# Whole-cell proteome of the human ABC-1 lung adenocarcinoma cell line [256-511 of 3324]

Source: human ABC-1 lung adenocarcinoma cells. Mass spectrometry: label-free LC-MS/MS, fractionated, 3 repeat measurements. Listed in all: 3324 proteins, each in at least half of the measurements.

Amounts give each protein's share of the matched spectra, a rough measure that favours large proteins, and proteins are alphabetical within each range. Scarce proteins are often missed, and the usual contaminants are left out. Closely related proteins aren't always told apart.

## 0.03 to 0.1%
- ACLY ATP-citrate synthase
- ACSL3 Fatty acid CoA ligase Acsl3
- AK2 Adenylate kinase 2, mitochondrial
- AKAP9 A-kinase anchor protein 9
- AKR1A1 Aldo-keto reductase family 1 member A1
- ALCAM CD166 antigen
- ALDH6A1 Methylmalonate-semialdehyde/malonate-semialdehyde dehydrogenase [acylating], mitochondrial
- ANP32A Acidic leucine-rich nuclear phosphoprotein 32 family member A
- ANXA11 Annexin A11
- AP2B1 AP-2 complex subunit beta
- ARCN1 Coatomer subunit delta
- ARF4 ADP-ribosylation factor 4
- ARFGEF1 Brefeldin A-inhibited guanine nucleotide-exchange protein 1
- ARHGAP1 Rho GTPase-activating protein 1
- ARHGDIA Rho GDP-dissociation inhibitor 1
- ARHGEF12 Rho guanine nucleotide exchange factor 12
- ARPC2 Actin-related protein 2/3 complex subunit 2
- BAG6 Large proline-rich protein BAG6
- BIN1 Myc box-dependent-interacting protein 1
- BLVRB Flavin reductase (NADPH)
- C1QBP Complement component 1 Q subcomponent-binding protein, mitochondrial
- CACYBP Calcyclin-binding protein
- CAD Multifunctional protein CAD
- CAP1 Adenylyl cyclase-associated protein 1
- CAPG Macrophage-capping protein
- CAPN1 Calpain-1 catalytic subunit
- CAPN2 Calpain-2 catalytic subunit
- CAPNS1 Calpain small subunit 1
- CAPRIN1 Caprin-1
- CAPZA1 F-actin-capping protein subunit alpha-1
- CBX3 Chromobox protein homolog 3
- CCDC6 Coiled-coil domain-containing protein 6
- CCT2 T-complex protein 1 subunit beta
- CCT5 T-complex protein 1 subunit epsilon
- CCT6A T-complex protein 1 subunit zeta
- CD109 CD109 antigen
- CD2AP CD2-associated protein
- CDK1 Cyclin-dependent kinase 1
- CHMP4B Charged multivesicular body protein 4b
- CLINT1 Clathrin interactor 1
- CLIP1 CAP-Gly domain-containing linker protein 1
- CMPK1 UMP-CMP kinase
- CNN3 Calponin-3
- COPB1 Coatomer subunit beta
- COPE Coatomer subunit epsilon
- CSE1L Exportin-2
- CSTB Cystatin-B
- CUL4B Cullin-4B
- CYB5R3 NADH-cytochrome b5 reductase 3
- CYRIB CYFIP-related Rac1 interactor B
- DARS1 Aspartate--tRNA ligase, cytoplasmic
- DBNL Drebrin-like protein
- DDAH1 N(G),N(G)-dimethylarginine dimethylaminohydrolase 1
- DDX1 ATP-dependent RNA helicase DDX1
- DIAPH1 Protein diaphanous homolog 1
- DLST Dihydrolipoyllysine-residue succinyltransferase component of 2-oxoglutarate dehydrogenase complex, mitochondrial
- DNAJB1 DnaJ homolog subfamily B member 1
- DPP3 Dipeptidyl peptidase 3
- DSG2 Desmoglein-2
- DUT Deoxyuridine 5'-triphosphate nucleotidohydrolase, mitochondrial
- EEA1 Early endosome antigen 1
- EEF1B2 Elongation factor 1-beta
- EEF1G Elongation factor 1-gamma
- EHD1 EH domain-containing protein 1
- EHD4 EH domain-containing protein 4
- EIF2S1 Eukaryotic translation initiation factor 2 subunit 1
- EIF2S3 Eukaryotic translation initiation factor 2 subunit 3
- EIF3A Eukaryotic translation initiation factor 3 subunit A
- EIF3G Eukaryotic translation initiation factor 3 subunit G
- EIF3J Eukaryotic translation initiation factor 3 subunit J
- EIF4A1 Eukaryotic initiation factor 4A-I
- ELAVL1 ELAV-like protein 1
- EPS8L2 Epidermal growth factor receptor kinase substrate 8-like protein 2
- ERP29 Endoplasmic reticulum resident protein 29
- ETFA Electron transfer flavoprotein subunit alpha, mitochondrial
- ETFB Electron transfer flavoprotein subunit beta
- EXPH5 Exophilin-5
- FAM3C Protein FAM3C
- FH Fumarate hydratase, mitochondrial
- FKBP3 Peptidyl-prolyl cis-trans isomerase FKBP3
- FN1 Fibronectin
- FUBP3 Far upstream element-binding protein 3
- G3BP1 Ras GTPase-activating protein-binding protein 1
- G6PD Glucose-6-phosphate 1-dehydrogenase
- GDI2 Rab GDP dissociation inhibitor beta
- GLO1 Lactoylglutathione lyase
- GLOD4 Glyoxalase domain-containing protein 4
- GOLGA3 Golgin subfamily A member 3
- GPI Glucose-6-phosphate isomerase
- GSN Gelsolin
- GTF2I General transcription factor II-I
- H1-5 Histone H1.5
- H3C1 Histone H3.1
- HADH Hydroxyacyl-coenzyme A dehydrogenase, mitochondrial
- HDGF Hepatoma-derived growth factor
- HLA-A HLA class I histocompatibility antigen, A alpha chain
- HMOX2 Heme oxygenase 2
- HNRNPAB Heterogeneous nuclear ribonucleoprotein A/B
- HNRNPD Heterogeneous nuclear ribonucleoprotein D0
- HNRNPDL Heterogeneous nuclear ribonucleoprotein D-like
- HNRNPF Heterogeneous nuclear ribonucleoprotein F
- HNRNPH1 Heterogeneous nuclear ribonucleoprotein H
- HNRNPH3 Heterogeneous nuclear ribonucleoprotein H3
- HNRNPUL1 Heterogeneous nuclear ribonucleoprotein U-like protein 1
- HP1BP3 Heterochromatin protein 1-binding protein 3
- HPRT1 Hypoxanthine-guanine phosphoribosyltransferase
- HSD17B10 3-hydroxyacyl-CoA dehydrogenase type-2
- HSD17B12 Very-long-chain 3-oxoacyl-CoA reductase
- HSD17B4 Peroxisomal multifunctional enzyme type 2
- HSPE1 10 kDa heat shock protein, mitochondrial
- IARS1 Isoleucine--tRNA ligase, cytoplasmic
- IARS2 Isoleucine--tRNA ligase, mitochondrial
- ICAM1 Intercellular adhesion molecule 1
- IGF2BP3 Insulin-like growth factor 2 mRNA-binding protein 3
- ILF2 Interleukin enhancer-binding factor 2
- IVL Involucrin
- JPT2 Jupiter microtubule associated homolog 2
- KIF5B Kinesin-1 heavy chain
- LETM1 Mitochondrial proton/calcium exchanger protein
- LGALS3BP Galectin-3-binding protein
- LIMA1 LIM domain and actin-binding protein 1
- LRRC47 Leucine-rich repeat-containing protein 47
- LRRFIP1 Leucine-rich repeat flightless-interacting protein 1
- MACROH2A1 Core histone macro-H2A.1
- MAGED2 Melanoma-associated antigen D2
- MAP1B Microtubule-associated protein 1B
- MAPRE1 Microtubule-associated protein RP/EB family member 1
- MCM3 DNA replication licensing factor MCM3
- MCM4 DNA replication licensing factor MCM4
- MCM5 DNA replication licensing factor MCM5
- MCM6 DNA replication licensing factor MCM6
- MDH1 Malate dehydrogenase, cytoplasmic
- MISP Mitotic interactor and substrate of PLK1
- MTDH Protein LYRIC
- MUC1 Mucin-1
- MYL12A Myosin regulatory light chain 12A
- MYO6 Unconventional myosin-VI
- NACA Nascent polypeptide-associated complex subunit alpha, muscle-specific form
- NAP1L1 Nucleosome assembly protein 1-like 1
- NAP1L4 Nucleosome assembly protein 1-like 4
- NDUFS1 NADH-ubiquinone oxidoreductase 75 kDa subunit, mitochondrial
- NSFL1C NSFL1 cofactor p47
- NUCB1 Nucleobindin-1
- NUP153 Nuclear pore complex protein Nup153
- PA2G4 Proliferation-associated protein 2G4
- PARP1 Poly [ADP-ribose] polymerase 1
- PCNA Proliferating cell nuclear antigen
- PDCD6IP Programmed cell death 6-interacting protein
- PDLIM1 PDZ and LIM domain protein 1
- PDLIM5 PDZ and LIM domain protein 5
- PDXDC1 Pyridoxal-dependent decarboxylase domain-containing protein 1
- PEBP1 Phosphatidylethanolamine-binding protein 1
- PFKP ATP-dependent 6-phosphofructokinase, platelet type
- PGAM1 Phosphoglycerate mutase 1
- PGM1 Phosphoglucomutase-1
- PGRMC1 Membrane-associated progesterone receptor component 1
- PHB1 Prohibitin 1
- PHB2 Prohibitin-2
- PKP3 Plakophilin-3
- PLIN3 Perilipin-3
- PNP Purine nucleoside phosphorylase
- PON2 Serum paraoxonase/arylesterase 2
- PPA2 Inorganic pyrophosphatase 2, mitochondrial
- PPIA Peptidyl-prolyl cis-trans isomerase A
- PPM1G Protein phosphatase 1G
- PPP1CA Serine/threonine-protein phosphatase PP1-alpha catalytic subunit
- PPP2R1A Serine/threonine-protein phosphatase 2A 65 kDa regulatory subunit A alpha isoform
- PRDX3 Thioredoxin-dependent peroxide reductase, mitochondrial
- PRRC2A Protein PRRC2A
- PSMA1 Proteasome subunit alpha type-1
- PSMA3 Proteasome subunit alpha type-3
- PSMA6 Proteasome subunit alpha type-6
- PSMA7 Proteasome subunit alpha type-7
- PSMC1 26S proteasome regulatory subunit 4
- PSMC2 26S proteasome regulatory subunit 7
- PSMC3 26S proteasome regulatory subunit 6A
- PSMC6 26S proteasome regulatory subunit 10B
- PSMD1 26S proteasome non-ATPase regulatory subunit 1
- PSMD2 26S proteasome non-ATPase regulatory subunit 2
- PSMD3 26S proteasome non-ATPase regulatory subunit 3
- PSME2 Proteasome activator complex subunit 2
- PSPC1 Paraspeckle component 1
- PYGB Glycogen phosphorylase, brain form
- RAB14 Ras-related protein Rab-14
- RAB2A Ras-related protein Rab-2A
- RAB5C Ras-related protein Rab-5C
- RAB6A Ras-related protein Rab-6A
- RACK1 Small ribosomal subunit protein RACK1
- RALY RNA-binding protein Raly
- RBM14 RNA-binding protein 14
- RBMX RNA-binding motif protein, X chromosome
- RCN1 Reticulocalbin-1
- RDX Radixin
- REEP5 Receptor expression-enhancing protein 5
- RHOA Transforming protein RhoA
- RNPEP Aminopeptidase B
- ROCK2 Rho-associated protein kinase 2
- RPL17 Large ribosomal subunit protein uL22
- RPLP0 Large ribosomal subunit protein uL10
- RPN2 Dolichyl-diphosphooligosaccharide--protein glycosyltransferase subunit 2
- RPS6KA3 Ribosomal protein S6 kinase alpha-3
- RPS7 Small ribosomal subunit protein eS7
- RUVBL1 RuvB-like 1
- SCAMP3 Secretory carrier-associated membrane protein 3
- SCRIB Protein scribble homolog
- SEPTIN7 Septin-7
- SERBP1 SERPINE1 mRNA-binding protein 1
- SET Protein SET
- SF3B1 Splicing factor 3B subunit 1
- SF3B2 Splicing factor 3B subunit 2
- SLC12A2 Solute carrier family 12 member 2
- SLC25A3 Solute carrier family 25 member 3
- SLC34A2 Sodium-dependent phosphate transport protein 2B
- SLK STE20-like serine/threonine-protein kinase
- SMARCC2 SWI/SNF complex subunit SMARCC2
- SPAG9 C-Jun-amino-terminal kinase-interacting protein 4
- SPATS2L SPATS2-like protein
- SPTB Spectrin beta chain, erythrocytic
- SQOR Sulfide:quinone oxidoreductase, mitochondrial
- SRP54 Signal recognition particle subunit SRP54
- SRP68 Signal recognition particle subunit SRP68
- SRP72 Signal recognition particle subunit SRP72
- SRSF2 Serine/arginine-rich splicing factor 2
- SRSF4 Serine/arginine-rich splicing factor 4
- STAT1 Signal transducer and activator of transcription 1-alpha/beta
- SUCLG2 Succinate--CoA ligase [GDP-forming] subunit beta, mitochondrial
- SYPL1 Synaptophysin-like protein 1
- TACSTD2 Tumor-associated calcium signal transducer 2
- TAF15 TATA-binding protein-associated factor 2N
- TALDO1 Transaldolase
- TES Testin
- TFRC Transferrin receptor protein 1
- TGOLN2 Trans-Golgi network integral membrane protein 2
- TJP2 Tight junction protein 2
- TMED10 Transmembrane emp24 domain-containing protein 10
- TMED2 Transmembrane emp24 domain-containing protein 2
- TMX1 Thioredoxin-related transmembrane protein 1
- TNKS1BP1 182 kDa tankyrase-1-binding protein
- TOP2A DNA topoisomerase 2-alpha
- TP53BP1 TP53-binding protein 1
- TPM3 Tropomyosin alpha-3 chain
- UBR4 E3 ubiquitin-protein ligase UBR4
- UGDH UDP-glucose 6-dehydrogenase
- UGGT1 UDP-glucose:glycoprotein glucosyltransferase 1
- UGP2 UTP--glucose-1-phosphate uridylyltransferase
- UQCRC2 Cytochrome b-c1 complex subunit 2, mitochondrial
- USO1 General vesicular transport factor p115
- VAPA Vesicle-associated membrane protein-associated protein A
- VAPB Vesicle-associated membrane protein-associated protein B/C
- VARS1 Valine--tRNA ligase
- VDAC2 Non-selective voltage-gated ion channel VDAC2
- VPS35 Vacuolar protein sorting-associated protein 35
- VWA5A von Willebrand factor A domain-containing protein 5A
- WDR1 WD repeat-containing protein 1
- XPO1 Exportin-1
- ZNF185 Zinc finger protein 185